## Gallus gallus UBP1 (Uncharacterized protein) [A0A1D5PVM3]

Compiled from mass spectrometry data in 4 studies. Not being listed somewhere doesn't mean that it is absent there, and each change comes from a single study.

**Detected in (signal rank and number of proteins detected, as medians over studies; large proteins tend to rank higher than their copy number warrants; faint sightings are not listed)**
- brain — #2700 of 6300 (1 study)
- midbrain — #3600 of 5800 (1 study)
- DT40 cells — #4200 of 6100 (1 study)

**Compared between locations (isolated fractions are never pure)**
- migrasomes (collagen) vs cell body, in Gallus gallus embryo cells: 1.9-fold lower (n=3)
- migrasomes (trypsin) vs cell body, in Gallus gallus embryo cells: 1.7-fold lower (n=2)